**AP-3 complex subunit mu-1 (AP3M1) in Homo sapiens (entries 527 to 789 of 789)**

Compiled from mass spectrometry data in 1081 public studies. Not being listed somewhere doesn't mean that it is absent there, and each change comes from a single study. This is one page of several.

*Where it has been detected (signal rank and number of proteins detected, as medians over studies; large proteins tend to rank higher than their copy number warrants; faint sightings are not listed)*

- skull [rank 2300 of 4200 (2 studies, 2000 to 2500)]
- CD3+ T cells [rank 1900 of 3100 (1 study)]
- NIH:OVCAR-3 cells [rank 2400 of 4900 (1 study)]
- cardiac microtissue [rank 2000 of 3300 (1 study)]
- JSQ-3 cells [rank 2000 of 3300 (1 study)]
- H1792 cells [rank 1900 of 2900 (1 study)]
- VCaP cells [rank 2800 of 6300 (2 studies, 2000 to 3500)]
- hematopoietic stem cells [rank 2100 of 3500 (1 study)]
- A375R cells [rank 2600 of 5600 (1 study)]
- regulatory T cells [rank 2000 of 3100 (1 study)]
- gastric cancer cell lines [rank 3100 of 7500 (1 study)]
- HaCaT cells (Homo sapiens with Human alphaherpesvirus 1) [rank 2700 of 5800 (1 study)]
- OMM2.5 cells [rank 2000 of 3400 (1 study)]
- pluripotent stem cell-derived neurons [rank 2300 of 4100 (1 study)]
- Purkinje cells [rank 2100 of 3400 (1 study)]
- A431/CCKBR cells [rank 2100 of 3500 (1 study)]
- RS4;11 cells [rank 2700 of 5800 (1 study)]
- carotid atherosclerotic plaque [rank 2400 of 4400 (1 study)]
- occipital cortex [rank 2200 of 3800 (1 study)]
- SD-1 cells [rank 2700 of 5700 (1 study)]
- differentiated neurons [rank 2000 of 3200 (1 study)]
- PLB-985 cells [rank 2800 of 5900 (1 study)]
- THP-1 cells (Homo sapiens with Mycobacterium marinum) [rank 2000 of 3100 (1 study)]
- OV231 cells [rank 3100 of 7200 (1 study)]
- nasal epithelium ALI culture (Homo sapiens with Severe acute respiratory syndrome coronavirus 2) [rank 2400 of 4300 (1 study)]
- SNU-C5 cells (Homo sapiens with Escherichia coli) [rank 3400 of 9100 (1 study)]
- femoral artery [rank 2200 of 3600 (1 study)]
- nasal mucosa [rank 2300 of 4000 (1 study)]
- sperm [rank 2600 of 5000 (3 studies, 1700 to 2800)]
- SeAx cells [rank 2100 of 3500 (1 study)]
- hepatocyte-like cells [rank 2100 of 3300 (1 study)]
- nasal epithelium ALI culture [rank 2400 of 4300 (1 study)]
- NCI-H1650 cells [rank 2100 of 3300 (1 study)]
- internal thoracic artery endothelial cells [rank 2000 of 3000 (1 study)]
- NB4 cells [rank 2500 of 4900 (2 studies, 2300 to 2800)]
- right atrial appendage [rank 2300 of 3900 (1 study)]
- diffuse intrinsic pontine glioma cells [rank 2100 of 3300 (1 study)]
- olfactory mucosa [rank 2100 of 3300 (1 study)]
- Huh7 xenograft tumor (Homo sapiens with Mus musculus) [rank 2400 of 4400 (1 study)]
- metastatic pancreatic ductal adenocarcinoma tumor [rank 3100 of 7000 (1 study)]
- LP-1 cells [rank 3300 of 8100 (1 study)]
- left atrium [rank 2700 of 5300 (1 study)]
- A549 cells (Homo sapiens with Human adenovirus C serotype 5) [rank 2800 of 5600 (1 study)]
- breast tumor [rank 2400 of 4400 (4 studies, 1500 to 3000)]
- colorectal cancer organoids [rank 2900 of 6300 (2 studies, 2600 to 3300)]
- KURAMOCHI cells [rank 2700 of 5100 (1 study)]
- tumor-associated macrophages [rank 2500 of 4700 (2 studies, 1200 to 3900)]
- MOLT-4 cells [rank 2800 of 5600 (2 studies, 2700 to 2900)]
- left ventricle [rank 2800 of 5600 (4 studies, 2400 to 2900)]
- SQ20B cells [rank 2100 of 3200 (1 study)]
- Merkel cell carcinoma xenograft tumor (Homo sapiens with Mus musculus) [rank 3900 of 11000 (1 study)]
- conventional CD4+ T cells [rank 2100 of 3000 (1 study)]
- astrocytes (Homo sapiens with Severe acute respiratory syndrome coronavirus 2) [rank 2800 of 5600 (1 study)]
- osteosarcoma cells [rank 3200 of 7100 (1 study)]
- liver [rank 2700 of 4900 (11 studies, middle half 2300 to 2900)]
- ME-1 cells [rank 2900 of 5800 (1 study)]
- thyroid gland [rank 2400 of 4100 (2 studies, 2300 to 2600)]
- HD-MB03 cells [rank 2500 of 4300 (2 studies, 1800 to 3200)]
- SKM-1 cells [rank 3000 of 6000 (1 study)]
- AMO-1 cells [rank 2800 of 5300 (1 study)]
- urothelial tumor cells [rank 2400 of 3700 (1 study)]
- IMR-32 cells [rank 2200 of 3200 (1 study)]
- CD4+ T cells [rank 3400 of 7700 (2 studies, 2400 to 4400)]
- prefrontal cortex [rank 3600 of 8500 (1 study)]
- A549 cells (Homo sapiens with Severe acute respiratory syndrome coronavirus 2) [rank 2600 of 4500 (3 studies, 1500 to 3100)]
- double-positive cells [rank 3000 of 5800 (1 study)]
- SNU-C5 cells [rank 3500 of 8000 (1 study)]
- chronic lymphocytic leukemia cells [rank 2400 of 3800 (3 studies, 1400 to 2700)]
- skeletal muscle [rank 2700 of 4900 (2 studies, 2400 to 3100)]
- right atrium [rank 2900 of 5200 (2 studies, 2800 to 2900)]
- anterior lens capsule [rank 2900 of 5500 (1 study)]
- intermediate monocytes [rank 2500 of 4100 (1 study)]
- KMS-34 cells [rank 2700 of 4700 (1 study)]
- RH36 cells [rank 2600 of 4300 (1 study)]
- DAOY cells [rank 3100 of 5900 (2 studies, 2000 to 4100)]
- neurons [rank 3000 of 5800 (1 study)]
- premotor cortex [rank 2400 of 3700 (1 study)]
- EBC-1 cells [rank 3400 of 7100 (1 study)]
- oral squamous cell carcinoma [rank 2700 of 4600 (1 study)]
- HEL92.1.7 cells [rank 3100 of 5800 (1 study)]
- PEO1 cells [rank 3200 of 6300 (1 study)]
- BxPC-3 cells [rank 2300 of 3400 (1 study)]
- heart left ventricle [rank 3300 of 6800 (2 studies, 2800 to 3900)]
- subcutaneous adipose tissue [rank 2800 of 4800 (2 studies, 2000 to 3600)]
- UT-7 cells [rank 3100 of 5900 (1 study)]
- vertebra bone marrow [rank 3000 of 5400 (1 study)]
- OCI-AML2 cells [rank 3000 of 5200 (2 studies, 2900 to 3000)]
- astrocytes (Homo sapiens with Human immunodeficiency virus 1 with Severe acute respiratory syndrome coronavirus 2) [rank 3100 of 5600 (1 study)]
- high-grade glioma [rank 2800 of 4600 (1 study)]
- JHOC-5 cells [rank 3400 of 6900 (2 studies, 3100 to 3700)]
- substantia nigra [rank 3000 of 5000 (2 studies, 2900 to 3000)]
- MD55A3 cells [rank 3600 of 7700 (1 study)]
- 451Lu cells [rank 2600 of 4000 (1 study)]
- choroid plexus organoids [rank 3300 of 6300 (1 study)]
- hippocampus [rank 2700 of 4200 (3 studies, 2100 to 3200)]
- brainstem [rank 2700 of 4000 (1 study)]
- HK-2 cells (Homo sapiens with Severe acute respiratory syndrome coronavirus 2) [rank 2800 of 4300 (1 study)]
- hepatocytes [rank 3000 of 5200 (2 studies, 2800 to 3300)]
- cerebral cortex [rank 3200 of 5600 (3 studies, 2900 to 3400)]
- telencephalic organoids [rank 3200 of 5900 (1 study)]
- HEL cells [rank 3100 of 5500 (1 study)]
- skin tumor [rank 3400 of 6500 (1 study)]
- dentate gyrus [rank 3000 of 4900 (1 study)]
- myocardium [rank 3300 of 6000 (1 study)]
- HMC3 cells [rank 3800 of 8100 (2 studies, 2700 to 5000)]
- HEK293T cells (Homo sapiens with Severe acute respiratory syndrome coronavirus 2) [rank 3100 of 5200 (1 study)]
- RC-K8 cells [rank 3800 of 7800 (1 study)]
- SET-2 cells [rank 3300 of 5900 (1 study)]
- embryoid bodies [rank 3700 of 7200 (1 study)]
- BeWo b30 cells [rank 2800 of 4000 (1 study)]
- LNCaP AI cells [rank 3600 of 6700 (1 study)]
- testis [rank 3300 of 5700 (1 study)]
- transplanted colon organoids [rank 3000 of 4700 (1 study)]
- HSMM-C3 cells [rank 2900 of 4100 (1 study)]
- naive pluripotent stem cells [rank 2900 of 4300 (1 study)]
- mammary epithelial and breast cancer cell lines [rank 3000 of 4300 (1 study)]
- T2 cells [rank 3100 of 4700 (1 study)]
- HEK293A cells [rank 3000 of 4400 (1 study)]
- SK-N-SH cells (Homo sapiens with Severe acute respiratory syndrome coronavirus 2) [rank 3100 of 4600 (1 study)]
- CD4+ CAR-T cells [rank 3300 of 5100 (1 study)]
- JJN-3 cells [rank 4300 of 8400 (1 study)]
- SK-MEL-2 cells [rank 3800 of 6600 (1 study)]
- tumor [rank 3700 of 6200 (1 study)]
- CD8+ CAR-T cells [rank 3800 of 6400 (1 study)]
- bile duct [rank 3200 of 4600 (1 study)]
- interventricular septum [rank 3700 of 5400 (1 study)]
- N/TERT-1 keratinocytes [rank 4100 of 6900 (1 study)]
- pelvis bone marrow [rank 3800 of 5500 (1 study)]
- pancreatic neuroendocrine neoplasm [rank 4600 of 7000 (1 study)]

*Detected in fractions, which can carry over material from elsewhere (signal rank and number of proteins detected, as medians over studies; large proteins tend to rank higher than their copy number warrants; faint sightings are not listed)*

- angular gyrus, sarkosyl-insoluble fraction [rank 610 of 7500 (1 study)]
- myoblasts, membranes [rank 510 of 3000 (1 study)]
- L363 cells, cell surface [rank 620 of 3000 (1 study)]
- foreskin fibroblasts, cytoplasm [rank 880 of 5900 (1 study)]
- fetal cortex cerebroids, insoluble extracellular matrix fraction [rank 590 of 2500 (1 study)]
- fibroblasts, cytosol (Homo sapiens with Murine respirovirus) [rank 990 of 5900 (1 study)]
- fibroblasts, cytosol [rank 1000 of 6100 (1 study)]
- AMO-1 cells, cell surface [rank 670 of 2600 (1 study)]
- HEK293T cells, lysosomes [rank 710 of 2700 (1 study)]
- HEK293 cells, polysome fractions 9-10 [rank 740 of 2900 (1 study)]
- engineered vascular tissue, ECM-enriched extract (guanidine) [rank 1200 of 7800 (1 study)]
- IMR-90 cells, insoluble fraction [rank 1200 of 7300 (1 study)]
- H1299 cells, nuclear inclusions [rank 850 of 3300 (1 study)]
- HEK293 cells, cytosol [rank 880 of 3500 (1 study)]
- EBV B lymphoblastoid cells, cell surface [rank 820 of 2700 (1 study)]
- fibroblasts, organelles (Homo sapiens with Murine respirovirus) [rank 1300 of 6700 (1 study)]
- rhabdomyosarcoma cells, membranes [rank 1100 of 4500 (1 study)]
- LAPC-4 cells, extracellular vesicles [rank 1200 of 5600 (1 study)]
- RPMI 8226 cells, cell surface [rank 960 of 3400 (1 study)]
- fibroblasts, organelles [rank 1300 of 6700 (1 study)]
- HEK293F cells, cytoplasm [rank 1300 of 5700 (1 study)]
- spinal cord, synaptoneurosomes [rank 1300 of 5500 (1 study)]
- retinal pigment epithelium, mitochondria-enriched fraction [rank 1100 of 4100 (1 study)]
- RPE1 cells, chromatin [rank 1200 of 4600 (1 study)]
- NGP cells, plasma membrane [rank 1400 of 5500 (1 study)]
- NBL-S cells, plasma membrane [rank 1300 of 4800 (1 study)]
- engineered vascular tissue, soluble extract [rank 1800 of 8100 (1 study)]
- PC-3 cells, membranes [rank 1400 of 4600 (1 study)]
- metastatic melanoma tissue, extracellular vesicles [rank 1600 of 6000 (1 study)]
- iPSC-derived cardiac fibroblast matrix, decellularized extracellular matrix [rank 1600 of 5700 (1 study)]
- HEK293T cells, microsomes [rank 1900 of 6400 (1 study)]

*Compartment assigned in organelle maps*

- cytosol, including cytoskeleton [HCC827 cells, MCF7 cells, NCI-H322 cells, U251 cells]
- cytosol [NCI-H2009 cells, A549 cells]

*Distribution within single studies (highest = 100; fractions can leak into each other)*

- pleura cancer cell lines 100, thyroid cancer cells 84, kidney cancer cell lines 82, large intestine cancer cell lines 68, down to bone cancer cell lines 34
- HCC2157 cells 100, SUM185PE cells 91, MDA-MB-231 cells 87, MDA-MB-453 cells 74, down to HCC1937 cells 40
- hepatic stellate cells 100, Kupffer cells 60, liver sinusoidal endothelial cells 57, hepatocytes 13
- foreskin fibroblasts 100, embryoid bodies 62, induced pluripotent stem cells 49
- EBV B lymphoblastoid cells cell surface 100, BEL-1 cells cell surface 58, KOPN-8 cells cell surface 52, REH cells cell surface 50, down to BV-173 cells cell surface 16
- MV4-11 cells 100, ML-2 cells 97, OCI-AML5 cells 91, Mono-Mac-6 cells 88, down to SET-2 cells 40
- TT cells 100, COR-L24 cells 93, SU.86.86 cells 52, KYSE-270 cells 34
- fractions of trophectoderm stem cells: whole 100, nanovesicles 60, extracellular vesicles 42
- SK-N-AS cells 100, CAL-33 cells 99, HEK293T cells 62, Jurkat cells 34
- SNU-387 cells 100, HuH-1 cells 71, PLC/PRF/5 cells 69, Huh7 cells 69, down to PH5CH hepatocytes 41
- NCI-H2030 cells 100, MCF7 cells 87, SK-MEL-147 cells 87, LPS141 cells 84, down to SK-MEL-2 cells 35
- AsPC-1 cells 100, Panc 10.05 cells 47, HPAC cells 45, PANC-1 cells 39, down to MIA PaCa-2 cells 15
- SNU-387 cells 100, HuH-1 cells 71, Huh7 cells 69, PLC/PRF/5 cells 69, down to PH5CH cells 40
- SK-OV-3 cells 100, IGROV1 cells 89, A2780 cells 83, ES-2 cells 77, down to JHOC-5 cells 32
- fractions of neural stem cells: cytosol 100, whole 82, nucleus 45

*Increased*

- 4 Gy ionizing radiation vs unirradiated, both control siRNA — human A549 lung carcinoma cells — 1.6× (n=3)
- SARS-CoV-2 infection (24 h) vs mock — human Calu-3 cells — 1.5× (n=3)
- cortical organoids (IDMA medium) vs undifferentiated iPSCs — 10-week cortical organoids differentiated from human induced pluripotent stem cells vs human induced pluripotent stem cells (UCLiOO017-A-1 line) — 1.8× (n=3)
- cortical organoids (BrainPhys medium) vs undifferentiated iPSCs — 10-week cortical organoids differentiated from human induced pluripotent stem cells vs human induced pluripotent stem cells (UCLiOO017-A-1 line) — 1.9× (n=3)
- Barrett's esophagus vs normal esophagus — esophageal biopsies from humans — 2.2× (n=5)
- heat shock vs control — crude chromatin fraction of human HEK293 cells — 1.6× (n=3)
- heat shock followed by recovery vs control — crude chromatin fraction of human HEK293 cells — 1.6× (n=3)
- MG132 vs DMSO in cysteine-free medium — human HEK293T cells — 1.9× (n=4)
- day 12 of hepatogenic differentiation vs day 0 undifferentiated — human induced pluripotent stem cells undergoing hepatogenic differentiation — 1.8× (n=4)
- day 12 of HC3X differentiation vs day 0 undifferentiated — human induced pluripotent stem cells undergoing hepatogenic differentiation — 1.7× (n=4)
- day 20 of HC3X differentiation vs day 0 undifferentiated — human induced pluripotent stem cells undergoing hepatogenic differentiation — 1.7× (n=4)
- venetoclax-azacitidine resistant subline vs parental — human HL-60 acute myeloid leukemia cells — 1.6× (n=4)
- induced hepatocytes vs iPSCs, both control — induced hepatocytes differentiated from human iPSCs in culture vs human induced pluripotent stem cells — 1.5× (n=5)
- day 7 of neuronal induction vs undifferentiated iPSCs — human iPSC-derived cells carrying doxycycline-inducible NGN2, cultured feeder-free — 1.7× (n=3)
- day 14 of neuronal induction vs undifferentiated iPSCs — human iPSC-derived cells carrying doxycycline-inducible NGN2, cultured feeder-free — 1.7× (n=3)
- apical-out suspension culture vs Matrigel culture, both in differentiation medium for 6 days — human jejunal enteroids derived from adult stem cells — 1.9× (n=4)
- MYLIP knockdown vs non-targeting control — lysosomes isolated by Lyso-IP from human K562 CRISPRi cells (total lysosomal extract) — 1.5× (n=3)
- hepatocellular carcinoma tumor vs adjacent non-tumor tissue — liver tissue from patients with hepatocellular carcinoma — 2.5× (n=124)
- lymphocyte-rich hepatocellular carcinoma vs adjacent normal tissue — formalin-fixed paraffin-embedded liver tissue from patients with hepatocellular carcinoma — 3.6× (n=13)
- M1 macrophages vs monocytes — monocyte-derived myeloid cells from healthy human blood donors vs monocytes from healthy human blood donors — 2.7× (n=3)
- M2 macrophages vs monocytes — monocyte-derived myeloid cells from healthy human blood donors vs monocytes from healthy human blood donors — 2.6× (n=3)
- STARD7 shRNA knockdown vs control shRNA — human MCF7 breast cancer cells — 1.6× (n=3)
- palbociclib (7 days) vs DMSO, in serum-containing medium — human MDA-MB-231 breast cancer cells — 1.4× (n=2)
- palbociclib (7 days) vs DMSO, serum-free medium for the last 24 h — human MDA-MB-231 breast cancer cells — 1.5× (n=3)
- 2 days after wounding vs 1 day after wounding — full-thickness skin biopsies from leg wounds of healthy older adults — 2× (n=14)
- 7 days after wounding vs 1 day after wounding — full-thickness skin biopsies from leg wounds of healthy older adults — 1.3× (n=14)
- SW620 vs SW480 cells — human SW620 colorectal adenocarcinoma cells vs human SW480 colorectal adenocarcinoma cells — 1.4× (n=3)

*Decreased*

- PRDX6 knockdown vs control siRNA, both with 4 Gy ionizing radiation — human A549 lung carcinoma cells — 1.5× (n=3)
- HIV-1 and SARS-CoV-2 co-infection vs mock — primary human brain astrocytes cultured from healthy cortical tissue — 1.5× (n=3)
- 24 h after induction vs uninduced, both DMSO vehicle — chromatin fraction of human BLaER1 cells — 1.5× (n=3)
- invasive carcinoma vs FOXJ1-negative epithelium — laser-microdissected epithelial cells from human fallopian tube lesions and high-grade serous carcinoma — 1.8× (n=6)
- LYSET knockout vs wild type — lysosomes purified from human HEK293T cells — 2× (n=3)
- narciclasine (24 h) vs DMSO — human HMC3 microglial cells — 1.6× (n=3)
- day 7 vs day 0 of differentiation — human imBMEP-A immortalized bone marrow erythroid progenitor cells — 2.5× (n=8)
- day 1 vs day 0 of neuronal differentiation — H9 human embryonic stem cells differentiating into induced neurons by NGN2 induction — 1.6× (n=2)
- day 2 vs day 0 of neuronal differentiation — H9 human embryonic stem cells differentiating into induced neurons by NGN2 induction — 1.4× (n=2)
- day 4 vs day 0 of neuronal differentiation — H9 human embryonic stem cells differentiating into induced neurons by NGN2 induction — 1.5× (n=2)
- day 8 vs day 0 of neuronal differentiation — H9 human embryonic stem cells differentiating into induced neurons by NGN2 induction — 1.6× (n=2)
- iPSC 201B7 vs parental dermal fibroblasts — human induced pluripotent stem cells 201B7 vs human dermal fibroblasts HDF1388 in culture — 2.1× (n=3)
- day 60 vs day 5 of maturation, cTnC D65A mutant — human iPSC-derived cardiomyocytes — 2.5× (n=3)
- day 7 of differentiation vs day 0 iPSCs — human Ff-I01 iPSCs differentiated into hepatocyte-like cells in 2D culture — 1.6× (n=3)
- chronic BRAF-inhibitor resistant vs parental, both DMSO-treated — human K029A melanoma cells — 1.4× (n=3)
- LNCaP prostate cancer cells vs benign RWPE-1 cells, both in MEM — human LNCaP prostate cancer cells vs human RWPE-1 benign prostate epithelial cells — 1.7× (n=3)
- doxycycline-induced expanded PABPN1 (Ala16) vs vehicle — soluble nuclear fraction of human MB135 myoblasts with inducible PABPN1 Ala16 — 1.7× (n=3)
- pancreatoblastoma vs normal — formalin-fixed paraffin-embedded pancreas tissue from people — 1.6× (n=9)
- pancreatic ductal adenocarcinoma vs normal — formalin-fixed paraffin-embedded pancreas tissue from people — 1.7× (n=9)
- 500 nM brequinar (7 days) vs DMSO — human PaTu-8902 pancreatic cancer cells — 1.6× (n=3)
- 5 uM brequinar (7 days) vs DMSO — human PaTu-8902 pancreatic cancer cells — 1.7× (n=3)
- temozolomide for 6 days vs untreated — human U251 glioblastoma cells under continuous temozolomide treatment — 1.6× (n=5)

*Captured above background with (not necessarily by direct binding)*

- NCAP-GFP-His pull-down vs GFP-His alone, both after 100 µM arsenite for 1 h — anti-His pull-downs from human A549 lung carcinoma cells transfected with GFP-His-tagged constructs — 4.5× (n=3)
- BirA*-TLK2 pull-down vs BirA* alone — streptavidin pull-downs of biotinylated proteins from human AD-293 cells transiently expressing BirA* fusions, grown with biotin — 2.9× (n=9)
- 3xFLAG-AMBRA1 pull-down vs 3xFLAG alone, both with pevonedistat — anti-FLAG pull-downs from human BT-16 atypical teratoid rhabdoid tumor cells — 2× (n=5)
- His-VAPA pull-down vs His-GFP alone — His-tag pull-downs from cultured human cells — 5.5× (n=4)
- BirA*-GR pull-down vs BirA* alone, both vehicle-treated — BioID streptavidin pull-downs of BirA*-GR from human Flp-In T-REx 293 cells vs streptavidin pull-downs of BirA* control from human Flp-In T-REx 293 cells — 2.6× (n=2)
- ADAR1 p110 EAA mutant bait vs GFP control bait, no interferon — tagged-bait pull-downs from human Flp-In T-REx 293 cells — 3.7× (n=3)
- ADAR1 p150 EAA mutant bait vs GFP control bait, no interferon — tagged-bait pull-downs from human Flp-In T-REx 293 cells — 3.2× (n=3)
- GFP-METTL9 pull-down vs GFP alone — GFP-Trap pull-downs from human HEK-293 T-REx Flp-In cells — 3.4× (n=3)
- GFP-MGF360-21R pull-down vs GFP alone — anti-GFP pull-downs from human HEK293 cells infected with ASFV — 2.7× (n=3)
- RAB5C-SAMM50 split-TurboID vs SAMM50 C-terminal half alone, steady state — streptavidin pull-downs of biotinylated proteins from human HEK293 cells expressing split-TurboID constructs — quantified only in RAB5C-SAMM50 split (n=3)
- BirA*-LSD1 pull-down vs BirA*-NLS — streptavidin pull-downs from human HEK293T cells transiently expressing BirA* fusion proteins — 2.3× (n=3)
- BirA*-PHF21A pull-down vs BirA*-NLS — streptavidin pull-downs from human HEK293T cells transiently expressing BirA* fusion proteins — 2.9× (n=3)
- H1.2 pull-down vs empty beads — Strep-Tactin pull-downs from human HEK293T cell lysate — 830× (n=3)
- H1.2 pull-down vs beads only — Strep-tag pull-downs from human HEK293T cell lysate with recombinant H1.2 bait vs Strep-tag pull-downs from human HEK293T cell lysate with no bait protein — 210× (n=3)
- RPL28-9xFLAG pull-down vs parental HEK293T pull-down — anti-FLAG pull-downs from human HEK293T cells — 2.3× (n=4)
- TRIM24 pull-down vs IgG — RIME pull-downs from human MCF-7 cells — 4.3× (n=4)
- STAT1-TurboID vs TurboID-GFP, no IFN-α2 — streptavidin pull-downs of biotinylated proteins from human MRC-5/hTERT lung fibroblasts expressing TurboID fusions — 2.2× (n=3)
- V5-CT45 pull-down vs V5 alone — anti-V5 pull-downs from human OVCAR5 ovarian cancer cells — quantified only in OVCAR5 V5-CT45 (n=3)
- surface-biotinylated capture vs control capture, hypoxia — streptavidin pull-downs from patient-derived glioblastoma culture U3017MG — 6.1× (n=3)
- endocytosed biotinylated capture vs control capture, hypoxia — streptavidin pull-downs from patient-derived glioblastoma culture U3017MG — 5.3× (n=3)
- anti-GFI1 pull-down vs IgG control — anti-GFI1 or IgG pull-downs from human THP-1 cells — 2.5× (n=3)

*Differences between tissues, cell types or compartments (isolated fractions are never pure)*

- late vs early endosomes, infected without amphotericin B — Homo sapiens A549 cells — 1.6× higher (n=3)
- nucleus vs cytosol, resting cells — Homo sapiens CD4+ T cells — 2.2× lower (n=3)
- membrane/organelle fraction vs cytosol, resting cells — Homo sapiens CD4+ T cells — 2× lower (n=3)
- nucleus vs cytoplasm in mock-infected cells — Homo sapiens cultured cells — 4.9× lower (n=4)
- FOXJ1-positive vs FOXJ1-negative epithelium — laser-microdissected epithelial cells from human fallopian tube lesions and high-grade serous carcinoma — 1.5× lower (n=25)
- fibroblasts vs iPSCs — Homo sapiens — 1.8× higher (n=3)
- nuclear vs cytoplasmic fraction, mock-infected — Homo sapiens foreskin fibroblasts — 4.1× lower (n=3)
- nuclear fraction vs cytoplasmic fraction — Homo sapiens HEK293F cells — 2.5× lower (n=4)
- hepatic stellate cells vs hepatocytes — Homo sapiens — 7.3× higher (n=3)
- HLE cells vs PH5CH hepatocytes — Homo sapiens — 1.5× higher (n=3)
- HUVECs vs iPSCs — Homo sapiens — 1.8× higher (n=3)
- liver sinusoidal endothelial cells vs hepatocytes — Homo sapiens — 3.8× higher (n=3)
- nucleus vs cytosol — human neural stem cells — 1.9× lower (n=4)
- hSYN1::dTomato+ neurons vs SOX2::EGFP+ progenitors at day 40 — Homo sapiens — 1.3× lower (n=3)
- extruded nanovesicles vs whole cell lysate — Homo sapiens trophectoderm stem cells — 1.8× lower (n=5)
- extracellular vesicles vs whole cell lysate — Homo sapiens trophectoderm stem cells — 2.2× lower (n=6)